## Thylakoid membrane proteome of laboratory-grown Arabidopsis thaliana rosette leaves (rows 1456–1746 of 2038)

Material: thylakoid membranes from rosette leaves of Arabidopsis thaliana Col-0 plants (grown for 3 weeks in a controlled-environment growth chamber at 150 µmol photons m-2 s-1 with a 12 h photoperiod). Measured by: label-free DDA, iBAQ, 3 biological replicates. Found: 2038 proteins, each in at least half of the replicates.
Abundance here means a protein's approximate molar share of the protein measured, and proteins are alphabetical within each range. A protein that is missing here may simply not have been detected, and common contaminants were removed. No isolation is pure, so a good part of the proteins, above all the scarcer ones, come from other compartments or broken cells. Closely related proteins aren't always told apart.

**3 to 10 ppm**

| gene | name |
| --- | --- |
| ABCB26 | ABC transporter B family member 26, chloroplastic |
| ABCB28 | ABC transporter B family member 28 |
| AMY3 | Alpha-amylase 3, chloroplastic |
| ANN1 | Annexin D1 |
| APX1 | L-ascorbate peroxidase 1, cytosolic |
| ARC6 | Protein ACCUMULATION AND REPLICATION OF CHLOROPLASTS 6, chloroplastic |
| At1g32060 | Phosphoribulokinase, chloroplastic |
| At1g43190 | Polypyrimidine tract-binding protein homolog 3 |
| At2g35010 | Thioredoxin O1, mitochondrial |
| At2g44525 | NADH dehydrogenase [ubiquinone] 1 alpha subcomplex assembly factor 3 |
| At3g08943 | ARM repeat superfamily protein |
| At3g11560 | AT3G11560 protein |
| At3g55410 | 2-oxoglutarate dehydrogenase, mitochondrial |
| At4g10320 | Isoleucine--tRNA ligase, cytoplasmic |
| AT4G12700.1 | At4g12700 |
| At4g27680 | 26S proteasome regulatory particle chain RPT6-like protein |
| At5g47840 | Adenylate kinase 2, chloroplastic |
| ATAB2 | Protein TAB2 homolog, chloroplastic |
| BIG5 | Brefeldin A-inhibited guanine nucleotide-exchange protein 5 |
| BLP1 | Is a member of the PF|00364 Biotin-requiring enzymes family |
| CBSCBSPB3 | CBS domain-containing protein CBSCBSPB3 |
| CCT6A/CCT6B | T-complex protein 1 subunit zeta 1 |
| CPK11 | Calcium-dependent protein kinase 11 |
| CTPA1 | Carboxyl-terminal-processing peptidase 1, chloroplastic |
| CYP71B6 | Cytochrome P450 71B6 |
| EMB2738 | GTPase Der |
| F24D7.19 | At1g63610 |
| FMT | Clustered mitochondria protein |
| GLDH | L-galactono-1,4-lactone dehydrogenase, mitochondrial |
| GPAT8/GPAT4 | Probable glycerol-3-phosphate acyltransferase 8 |
| GPX2 | Probable glutathione peroxidase 2 |
| GSNAP | Gamma-soluble NSF attachment protein |
| GSTU5/GSTU6 | Glutathione S-transferase U5 |
| IMPA1 | Importin subunit alpha-1 |
| IMPA4 | Importin subunit alpha-4 |
| KEA2 | K(+) efflux antiporter 2, chloroplastic |
| MAP65-1 | 65-kDa microtubule-associated protein 1 |
| MDH1/MDH3/MDH2 | Malate dehydrogenase 1, cytoplasmic |
| MFL1 | Protein MITOFERRINLIKE 1, chloroplastic |
| NKS1 | Ubiquitin-associated protein (DUF1068) |
| PAF1/PAF2 | Proteasome subunit alpha type-1-A |
| PEX14 | Peroxisomal membrane protein PEX14 |
| POLA | DNA polymerase alpha catalytic subunit |
| PPOX2 | Protoporphyrinogen oxidase 2, chloroplastic/mitochondrial |
| PRFB1 | Peptide chain release factor PrfB1, chloroplastic |
| RABA1A | Ras-related protein RABA1a |
| RABD1 | Ras-related protein RABD1 |
| RER3 | Protein RETICULATA-RELATED 3, chloroplastic |
| RER6/RER5 | Protein RETICULATA-RELATED 6, chloroplastic |
| RPL10A | Large ribosomal subunit protein uL16z |
| SCPL49 | Serine carboxypeptidase-like 49 |
| SDRA | Short-chain dehydrogenase/reductase SDRA |
| SG1 | protein SLOW GREEN 1, chloroplastic |
| SUFE1 | SufE-like protein 1, chloroplastic/mitochondrial |
| TGD1 | Protein TRIGALACTOSYLDIACYLGLYCEROL 1, chloroplastic |

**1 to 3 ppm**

| symbol | protein |
| --- | --- |
| ABCB25 | ABC transporter B family member 25, mitochondrial |
| ABCF3 | ABC transporter F family member 3 |
| ABCF5 | ABC transporter F family member 5 |
| ABCI7 | Protein ABCI7, chloroplastic |
| ACA2/ACA7 | Calcium-transporting ATPase 2, plasma membrane-type |
| AGD7 | ADP-ribosylation factor GTPase-activating protein AGD7 |
| AGO1 | Protein argonaute 1 |
| ALB4 | ALBINO3-like protein 1, chloroplastic |
| ALDH2B4 | Aldehyde dehydrogenase family 2 member B4, mitochondrial |
| ALDH3H1 | Aldehyde dehydrogenase family 3 member H1 |
| ALDH5F1 | Succinate-semialdehyde dehydrogenase, mitochondrial |
| ALPHA-ADR/ALPHAC-AD | AP-2 complex subunit alpha-1 |
| AP2M | AP-2 complex subunit mu |
| APM1 | Aminopeptidase M1 |
| APR3 | 5'-adenylylsulfate reductase 3, chloroplastic |
| AR401 | Protein-lysine N-methyltransferase At1g66680 |
| ASPG1 | Protein ASPARTIC PROTEASE IN GUARD CELL 1 |
| At1g14270 | CAAX amino terminal protease family protein |
| At1g19450/At1g75220 | Sugar transporter ERD6-like 4 |
| At1g26550 | Peptidyl-prolyl cis-trans isomerase |
| At1g27090 | Glycine-rich protein |
| At1g29880 | Glycine--tRNA ligase, mitochondrial 1 |
| At1g43690 | At1g43690/F2J6_4 |
| At1g50920 | Nucleolar GTP-binding protein 1 |
| At1g57770 | FAD/NAD(P)-binding oxidoreductase family protein |
| At1g70820 | phosphoglucomutase (alpha-D-glucose-1,6-bisphosphate-dependent) |
| At1g75280 | Isoflavone reductase homolog P3 |
| At2g04940 | Phospholipid scramblase |
| At2g21440 | Expressed protein |
| At2g21860 | At2g21860/F7D8.18 |
| At2g25970 | F17H15.1/F17H15.1 |
| At2g34970 | Translation initiation factor eIF2B subunit epsilon |
| At2g37660 | Uncharacterized protein At2g37660, chloroplastic |
| At2g39630 | Nucleotide-diphospho-sugar transferases superfamily protein |
| At2g39670 | At2g39670/F17A14.4 |
| At2g43770 | At2g43770 |
| At3g02420 | AT3g02420/F16B3_5 |
| At3g04600 | Tryptophan--tRNA ligase, cytoplasmic |
| At3g19340 | Aminopeptidase (DUF3754) |
| At3g52990 | Pyruvate kinase |
| At3g53970 | Probable proteasome inhibitor |
| At3g59020 | Importin beta-like SAD2 homolog |
| At4g01037 | Protein WHAT'S THIS FACTOR 1 homolog, chloroplastic |
| At4g09750 | NAD(P)-binding Rossmann-fold superfamily protein |
| At4g10060 | Non-lysosomal glucosylceramidase |
| At4g18030 | Probable methyltransferase PMT14 |
| At4g24330 | At4g24330 |
| At4g25290 | DNA photolyase |
| At4g28706 | At4g29227 |
| At4g31210 | DNA topoisomerase |
| At4g31490 | Coatomer subunit beta-2 |
| At4g35850 | Pentatricopeptide repeat-containing protein At4g35850, mitochondrial |
| At4g39680 | SAP domain-containing protein |
| At5g07340 | Calnexin homolog 2 |
| At5g10160 | 3-hydroxyacyl-[acyl-carrier-protein] dehydratase |
| At5g14170 | SWI/SNF complex component SNF12 homolog |
| At5g15610 | Eukaryotic translation initiation factor 3 subunit M |
| At5g18400 | Anamorsin homolog |
| At5g19500 | At5g19500 |
| At5g23575 | AT5g08500/MAH20_6 |
| At5g46580 | Pentatricopeptide repeat-containing protein At5g46580, chloroplastic |
| At5g58770 | Dehydrodolichyl diphosphate synthase 2 |
| At5g61970 | Signal recognition particle subunit SRP68 |
| At5g64460 | Phosphoglycerate mutase-like protein 1 |
| At5g66470 | GTPase ERA-like, chloroplastic |
| ATJ13 | Chaperone protein dnaJ 13 |
| ATP1 | Probable pterin-4-alpha-carbinolamine dehydratase, chloroplastic |
| ATR1 | NADPH--cytochrome P450 reductase 1 |
| ATS1 | Glycerol-3-phosphate acyltransferase, chloroplastic |
| BETAC-AD/BETAB-AD | Beta-adaptin-like protein C |
| BG2 | Glucan endo-1,3-beta-glucosidase, acidic isoform |
| BT1 | Adenine nucleotide transporter BT1, chloroplastic/mitochondrial |
| CCT1 | T-complex protein 1 subunit alpha |
| CCT3 | T-complex protein 1 subunit gamma |
| CCT8 | T-complex protein 1 subunit theta |
| CDC5 | Cell division cycle 5-like protein |
| CFIS2 | Pre-mRNA cleavage factor Im 25 kDa subunit 2 |
| CGR3 | Probable pectin methylesterase CGR3 |
| CHLI2 | Magnesium-chelatase subunit ChlI-2, chloroplastic |
| CHMP1B/CHMP1A | ESCRT-related protein CHMP1B |
| CLPC2 | Chaperone protein ClpC2, chloroplastic |
| CLPD | Chaperone protein ClpD, chloroplastic |
| CLPP6 | ATP-dependent Clp protease proteolytic subunit 6, chloroplastic |
| CLPR1 | ATP-dependent Clp protease proteolytic subunit-related protein 1, chloroplastic |
| CML12 | Calmodulin-like protein 12 |
| COG7 | Conserved oligomeric Golgi complex subunit 7 |
| COQ3 | Ubiquinone biosynthesis O-methyltransferase, mitochondrial |
| CTEXP | Kinase family with ARM repeat domain-containing protein |
| CYP96A4 | Cytochrome P450, family 96, subfamily A, polypeptide 4 |
| CYP98A3 | Cytochrome P450 98A3 |
| DCP5 | Protein decapping 5 |
| DEGP2 | Protease Do-like 2, chloroplastic |
| DHS1 | Phospho-2-dehydro-3-deoxyheptonate aldolase 1, chloroplastic |
| DL4605C | Pleckstrin homology (PH) domain-containing protein |
| DRP1C | Phragmoplastin DRP1C |
| DRP1E | Phragmoplastin DRP1E |
| DRP3B | Dynamin-related protein 3B |
| EBP1 | ERBB-3 BINDING PROTEIN 1 |
| EMB1027 | Arginine--tRNA ligase, chloroplastic/mitochondrial |
| EMB2768 | Tyrosine--tRNA ligase, chloroplastic/mitochondrial |
| EMB3004 | Bifunctional 3-dehydroquinate dehydratase/shikimate dehydrogenase, chloroplastic |
| ERDJ2A | DnaJ protein ERDJ2A |
| F24G16.140 | Uncharacterized protein F24G16.140 |
| FIP1 | GEM-like protein 1 |
| FKBP53 | Peptidyl-prolyl cis-trans isomerase FKBP53 |
| FKFBP | 6-phosphofructo-2-kinase/fructose-2,6-bisphosphatase |
| FLDH | NAD(P)-binding Rossmann-fold superfamily protein |
| FREE1 | Protein FREE1 |
| FTSHI1 | Probable inactive ATP-dependent zinc metalloprotease FTSHI 1, chloroplastic |
| FTSHI2 | Probable inactive ATP-dependent zinc metalloprotease FTSHI 2, chloroplastic |
| GAE1 | UDP-glucuronate 4-epimerase 1 |
| GAE6 | UDP-glucuronate 4-epimerase 6 |
| GET3A | ATPase GET3A |
| GET3D | ATPase GET3D, chloroplastic |
| GGR | Heterodimeric geranylgeranyl pyrophosphate synthase small subunit, chloroplastic |
| GLDP2 | Glycine dehydrogenase (decarboxylating) 2, mitochondrial |
| GPN3 | GPN-loop GTPase 3 |
| GPP1 | (DL)-glycerol-3-phosphatase 1, mitochondrial |
| GSTU17 | Glutathione S-transferase U17 |
| GYRBC | DNA gyrase subunit B, chloroplastic |
| GYRBM | DNA gyrase subunit B, mitochondrial |
| HAG2 | Histone acetyltransferase type B catalytic subunit |
| HDA19 | Histone deacetylase 19 |
| HDT1 | Histone deacetylase HDT1 |
| HEME2 | Uroporphyrinogen decarboxylase 2, chloroplastic |
| HISN1A | ATP phosphoribosyltransferase 1, chloroplastic |
| HSP70-2/HSP70-18 | Heat shock 70 kDa protein 2 |
| HSP90-3/HSP90-4 | Heat shock protein 90-3 |
| HSP90-6 | Heat shock protein 90-6, mitochondrial |
| HXK2 | Hexokinase-2 |
| IDH6 | Isocitrate dehydrogenase [NAD] catalytic subunit 6, mitochondrial |
| IMP4 | Putative U3 small nucleolar ribonucleoprotein |
| IPMS1 | 2-isopropylmalate synthase 1, chloroplastic |
| ISPG | 4-hydroxy-3-methylbut-2-en-1-yl diphosphate synthase (ferredoxin), chloroplastic |
| KIN14A | Kinesin-like protein KIN-14A |
| KING1 | SNF1-related protein kinase regulatory subunit gamma-1 |
| LESV | Protein LIKE EARLY STARVATION, chloroplastic |
| MBB18.19 | Translation initiation factor eIF2B subunit delta |
| MBG8.14 | Inositol-1,4,5-trisphosphate 5-phosphatase |
| MDAR1 | Monodehydroascorbate reductase 1, peroxisomal |
| MDF20.5 | Isopentenyl-diphosphate delta-isomerase |
| MGO3.1 | Uncharacterized protein |
| MIF21.11 | indole-3-glycerol-phosphate synthase |
| MIND1 | Septum site-determining protein minD homolog, chloroplastic |
| MJC20.26 | Prostaglandin E synthase 2 |
| MOP10.6 | Outer membrane OMP85 family protein |
| MPK4/MPK11 | Mitogen-activated protein kinase 4 |
| MSG15.11 | TraB family protein |
| MSR2 | Protein MANNAN SYNTHESIS-RELATED 2 |
| MSRB1 | Peptide methionine sulfoxide reductase B1, chloroplastic |
| MUL3.6 | Nucleolar/coiled-body phosphoprotein |
| NASP | Tetratricopeptide repeat (TPR)-like superfamily protein |
| NCA1 | Protein NCA1 |
| NERD1 | FG-GAP repeat-containing protein |
| NIT1 | Nitrilase 1 |
| NIT3 | Nitrilase 3 |
| NRPD3B/NRPB3 | DNA-directed RNA polymerases IV and V subunit 3B |
| NSN1 | Guanine nucleotide-binding protein-like NSN1 |
| NTF2 | Nuclear transport factor 2 |
| NUP50A | Nuclear pore complex protein NUP50A |
| OEP21A | Outer envelope pore protein 21A, chloroplastic |
| OOP | Organellar oligopeptidase A, chloroplastic/mitochondrial |
| OVA9 | Glutamine--tRNA ligase, cytoplasmic |
| OXR5 | TLD-domain containing nucleolar protein |
| P67 | Pentatricopeptide repeat-containing protein At4g16390, chloroplastic |
| PANK2 | Pantothenate kinase 2 |
| PBE1/PBE2 | Proteasome subunit beta type-5-A |
| PBL25 | Probable serine/threonine-protein kinase PBL25 |
| PDS5C | Sister chromatid cohesion protein PDS5 homolog C |
| PES | Pescadillo homolog |
| PES2 | Phytyl ester synthase 2, chloroplastic |
| PGDH3 | D-3-phosphoglycerate dehydrogenase 3, chloroplastic |
| PPD7 | PsbP domain-containing protein 7, chloroplastic |
| PRL1 | Protein pleiotropic regulatory locus 1 |
| PRP19A | Pre-mRNA-processing factor 19 homolog 1 |
| PRP39-1 | Pre-mRNA-processing factor 39-1 |
| PRP8A/PRP8B | Pre-mRNA-processing-splicing factor 8A |
| PSD3 | Phosphatidylserine decarboxylase proenzyme 3 |
| PSL5 | Probable glucan 1,3-alpha-glucosidase |
| PTP1 | Protein-tyrosine-phosphatase PTP1 |
| PUMP5 | Mitochondrial uncoupling protein 5 |
| RANGAP1 | RAN GTPase-activating protein 1 |
| RBCX2 | Chaperonin-like RbcX protein 2, chloroplastic |
| REC2 | Protein REDUCED CHLOROPLAST COVERAGE 2 |
| RH20 | DEAD-box ATP-dependent RNA helicase 20 |
| RH26 | DEAD-box ATP-dependent RNA helicase 26 |
| RH7 | DEAD-box ATP-dependent RNA helicase 7 |
| RIN1 | RuvB-like protein 1 |
| RPI4 | Probable ribose-5-phosphate isomerase 4, chloroplastic |
| RPL7A | Large ribosomal subunit protein uL30z |
| RPN2A | 26S proteasome non-ATPase regulatory subunit 1 homolog A |
| RPN3A | 26S proteasome non-ATPase regulatory subunit 3 homolog A |
| RPN9A | 26S proteasome non-ATPase regulatory subunit 13 homolog A |
| RPN9B | 26S proteasome non-ATPase regulatory subunit 13 homolog B |
| RPS7B | Small ribosomal subunit protein eS7y |
| RPT6A/RPT6B | 26S proteasome regulatory subunit 8 homolog A |
| SBE2.2 | 1,4-alpha-glucan-branching enzyme 2-2, chloroplastic/amyloplastic |
| SBT4.1 | Subtilisin-like protease SBT4.1 |
| SDP6 | Glycerol-3-phosphate dehydrogenase SDP6, mitochondrial |
| SDR1 | (+)-neomenthol dehydrogenase |
| SEC10b/SEC10a | Exocyst complex component SEC10b |
| SEC24B | Protein transport protein SEC24 B |
| SEC6 | Exocyst complex component SEC6 |
| SKD1 | Protein SUPPRESSOR OF K(+) TRANSPORT GROWTH DEFECT 1 |
| SKL1 | Probable inactive shikimate kinase like 1, chloroplastic |
| SKS4 | At4g22010 |
| SKU5 | Monocopper oxidase-like protein SKU5 |
| SNX1 | Sorting nexin 1 |
| SNX2A | Sorting nexin 2A |
| SOT17 | Cytosolic sulfotransferase 17 |
| SR1IP1 | BTB/POZ domain-containing protein SR1IP1 |
| SR45 | Serine/arginine-rich splicing factor SR45 |
| SRK2D/SRK2I/SRK2E | Serine/threonine-protein kinase SRK2D |
| SRP-54C | Signal recognition particle subunit SRP54 3 |
| SS2 | Starch synthase 2, chloroplastic/amyloplastic |
| STT3B | Dolichyl-diphosphooligosaccharide--protein glycosyltransferase subunit STT3B |
| SUR1 | S-alkyl-thiohydroximate lyase SUR1 |
| T3M22.5 | Metallo-hydrolase/oxidoreductase superfamily protein |
| TGD3 | Protein TRIGALACTOSYLDIACYLGLYCEROL 3, chloroplastic |
| TGD4 | Protein TRIGALACTOSYLDIACYLGLYCEROL 4, chloroplastic |
| TIM44-2 | Mitochondrial import inner membrane translocase subunit TIM44-2 |
| TOL1 | TOM1-like protein 1 |
| TPLATE | Protein TPLATE |
| TSA1 | TSK-associating protein 1 |
| TUBA3/TUBA5 | Tubulin alpha-3 chain |
| U2AF65A | Splicing factor U2af large subunit A |
| UBP13 | Ubiquitin C-terminal hydrolase 13 |
| UCH2 | Ubiquitin carboxyl-terminal hydrolase 2 |
| UGGT | UDP-glucose:glycoprotein glucosyltransferase |
| UGT71B1 | UDP-glycosyltransferase 71B1 |
| VIP1 | Inositol hexakisphosphate and diphosphoinositol-pentakisphosphate kinase VIP1 |
| VIP3 | WD repeat-containing protein VIP3 |
| WIT1 | WPP domain-interacting tail-anchored protein 1 |
| XYLA | Xylose isomerase |
| ZDS1 | Zeta-carotene desaturase, chloroplastic/chromoplastic |
| ZFN1 | Zinc finger CCCH domain-containing protein 33 |